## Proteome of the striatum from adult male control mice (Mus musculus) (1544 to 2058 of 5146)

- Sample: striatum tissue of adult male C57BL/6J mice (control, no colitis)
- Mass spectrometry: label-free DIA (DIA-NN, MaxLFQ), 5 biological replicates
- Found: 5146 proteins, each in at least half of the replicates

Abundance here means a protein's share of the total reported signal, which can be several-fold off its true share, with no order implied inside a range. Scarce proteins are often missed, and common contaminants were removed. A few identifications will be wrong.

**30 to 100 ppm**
- 2900026A02Rik
- 5031439G07Rik
- 8030462N17Rik
- Aacs
- Abcf1
- Abcf3
- Abhd12
- Abhd4
- Abl2
- Acaca
- Acadsb
- Acap2
- Acin1
- Acot11
- Acp6
- Actr10
- Adam10
- Adap1
- Adcy5
- Adss1
- Afdn
- Aftph
- Agap1
- Agfg2
- Ago2
- Agpat1
- Akap12
- Akr1b10
- Akr7a2
- Alcam
- Aldh18a1
- Alyref
- Amer2
- Ank1
- Ankfy1
- Ankrd17
- Ankrd28
- Ankrd63
- Anxa11
- Anxa2
- Ap1s2
- Ap3b1
- Ap3m1
- Apc
- Apeh
- Apip
- Apoa1
- Arfip1
- Arglu1
- Arhgap32
- Arhgap35
- Arhgap5
- Arl6ip5
- Armc8
- Asah1
- Aspscr1
- Atg16l1
- Atg4b
- Atg7
- Atp8a1
- Atxn2
- Bag5
- Bcap31
- Bcas3
- Bcat2
- Bcl2l1
- Bles03
- Borcs5
- Brcc3
- Bsg
- Btbd8
- Bzw2
- C1qa
- Cacna2d1
- Camk4
- Camsap3
- Capn1
- Caprin1
- Carm1
- Carmil2
- Cbx3
- Ccdc22
- Ccdc43
- Ccdc93
- Ccsap
- Cd2ap
- Cd47
- Cdc16
- Cep170
- Chl1
- Chp1
- Ciapin1
- Cirbp
- Cit
- Clasp1
- Clec16a
- Clpp
- Clstn1
- Clu
- Cmbl
- Cntn2
- Coasy
- Commd10
- Commd3
- Cops8
- Coro2a
- Cox4i1
- Cpne5
- Cpt2
- Cryzl1
- Csnk1a1
- Csnk1d
- Ctnna2
- Ctnnd2
- Ctps1
- Cul4a
- Cutc
- Cyria
- Dcaf1
- Ddx23
- Ddx46
- Dennd10
- Dgkh
- Dgkz
- Dglucy
- Dguok
- Dhdh
- Dhrs7b
- Diaph1
- Diaph2
- Dip2a
- Dip2c
- Dlgap3
- Dmac2l
- Dnaja4
- Dnajb1
- Dnajb6
- Dnajc7
- Dnm2
- Dock4
- Dock7
- Dop1a
- Dpy19l1
- Dst
- Ecpas
- Ehd1
- Ehd4
- Eif2a
- Eif2s3x
- Elavl3
- Elavl4
- Elp2
- Elp3
- Elp4
- Eml4
- Enah
- Endog
- Ephx1
- Epn2
- Erc1
- Ergic1
- Ero1a
- Esd
- Exoc4
- Faf1
- FAM120A
- Fam120c
- Fam91a1
- Fbl
- Fbxo6
- Fdxr
- Fhip2a
- Fhit
- Fkbp5
- Flnb
- Flnc
- Fnbp1l
- Fxr2
- Gaa
- Galk2
- Ganc
- Gap43
- Garem1
- Gba2
- Gcdh
- Gdap1l1
- Gde1
- Gdpgp1
- Gfus
- Gga1
- Gipc1
- Gldc
- Gmpr
- Gmpr2
- Gnas
- Gnaz
- Gpr158
- Gprin1
- Gstt3
- Gtpbp1
- Hacd3
- Hace1
- Hcfc1
- Hdac2
- Hectd1
- Hectd3
- Hectd4
- Herc1
- Hid1
- Hint3
- Hmgb1
- Hmgcl
- Hmox2
- Hnrnpab
- Hpcal4
- Hsd17b10
- Hsdl2
- Hspb1
- Hycc2
- Hyou1
- Iba57
- Ica1
- Idi1
- Ilk
- Impdh1
- Inppl1
- Ipo9
- Isca1
- Itpr1
- Jakmip3
- Kctd16
- Kif3b
- Kifbp
- Kpna6
- L2hgdh
- Lactb2
- Larp1
- Lcmt1
- Lgi3
- Llgl1
- Lman2
- Lrp1
- Lrrc40
- Lsamp
- Lypla1
- Lysmd1
- Lysmd2
- Man2c1
- Map2k6
- Map4k5
- Mapk8ip3
- Mapre1
- Mccc2
- Metap2
- Mgll
- Mms19
- Mob1b/Mob1a
- Mocs3
- Mon2
- Mpp1
- Mrpl44
- Mrtfb
- Msto1
- Mta2
- Mterf2
- Mtx3
- Mylk
- Naa10
- Naa25
- Naa35
- Naa50
- Nacad
- Nacc1
- Ncbp1
- Nck1
- Nck2
- Ncs1
- Ndufs2
- Ndufs7
- Ndufv1
- Nedd4l
- Nexn
- Nhlrc2
- Nipsnap2
- Nipsnap3b
- Nisch
- Nit1
- Nit2
- Nlgn3
- Nmt2
- Npl
- Nrbp1
- Nrxn1
- Nt5c2
- Nt5c3a
- Nt5c3b
- Nudcd1
- Nudt4
- Nudt5
- Numb
- Nup205
- Ocrl
- Ogfr
- Opa1
- Osbp
- Osbpl3
- Osbpl9
- Otud6b
- Pabpc4
- Pabpn1
- Padi2
- Pakap
- Pam
- Pank4
- Paox
- Papss1
- Papss2
- Parg
- Pars2
- Pbdc1
- Pcbd2
- Pdcd5
- Pdcl
- Pdk1
- Pdk2
- Pdlim1
- Pdpk1
- Pds5b
- Pdxdc1
- Pfdn1
- Phkb
- Phospho1
- Pick1
- Pitpnb
- Plcb3
- Plcl1
- Plekhb1
- Plpbp
- Plpp3
- Por
- Ppcs
- Ppfia2
- Ppp1r12c
- Ppp1r21
- Ppp2r2d
- Ppp2r5b
- Ppp2r5c
- Ppp4c
- Ppp6r2
- Ppt1
- Pptc7
- Prkaa1
- Prkab2
- Prkag1
- Prkar1b
- Prkcd
- Prpf8
- Prune2
- Pspc1
- Ptp4a1
- Ptpn9
- Pycr2
- Rab31
- Rab9b
- Rabgef1
- Rad23a
- Ralbp1
- Ralgapa1
- Ranbp3
- Rbbp4
- Rbbp7
- Rbm14
- Rbp1
- Rcc2
- Rcn1
- Reep1
- Reep2
- Reps1
- Rfc4
- Rgs14
- Rheb
- Ric8a
- Rims3
- Rit2
- Rnf25
- Rnps1
- Rpl31
- Rpl35a
- Rps26
- Rps6ka5
- Rptor
- Rwdd4
- Sacm1l
- Sarnp
- Sccpdh
- Scyl2
- Sec24b
- Sec24c
- Sec61b
- Serpinb9
- Setd3
- Sf3b1
- Sf3b3
- Sh2b1
- Sh3gl3
- Sh3kbp1
- Shc3
- Shmt2
- Sipa1l1
- Skic3
- Slc1a3
- Slc24a2
- Slc3a2
- Slc6a1
- Smap2
- Smarcc2
- Smarce1
- Smcr8
- Snap29
- Snrnp200
- Snrpa1
- Snta1
- Snx15
- Snx17
- Sos1
- Sparc
- Spon1
- Spryd4
- Src
- Srp54
- Srp72
- Srrm2
- Srsf6
- Ssb
- Stam
- Stat1
- Stk25
- Stk38l
- Stk39
- Stub1
- Supt5h
- Sv2c
- Syn3
- Syne1
- Synrg
- Syt12
- Tagln
- Tango2
- Tars2
- Tbc1d10b
- Tbc1d17
- Tbc1d9b
- Tbcd
- Tbce
- Tcerg1
- Tecpr1
- Tesc
- Thnsl2
- Tial1
- Timm44
- Tk2
- Tmed10
- Tmem30a
- Tmem33
- Tmx1
- Tnc
- Tnik
- Tnpo3
- Tns3
- Tom1
- Top1
- Tpm4
- Tpr
- Trap1
- Trappc1
- Trappc12
- Trim32
- Trim46
- Trio
- Trip12
- Trnt1
- Tsc1
- Tsc2
- Ttc38
- Ttc7b
- Ttl
- Uap1
- Uap1l1
- Ube4b
- Ubqln2
- Ubxn1
- Uchl3
- Uckl1
- Ulk3
- Uprt
- Usp15
- Usp47
- Usp8
- Vbp1
- Vcpip1
- Vgf
- Vps13c
- Vps28
- Vps33b
- Vps36
- Vps45
- Vps53
- Washc5
- Wdfy3
- Wdr48
- Wfs1
- Wnk2
- Xpo5
- Ylpm1
- Zbtb8os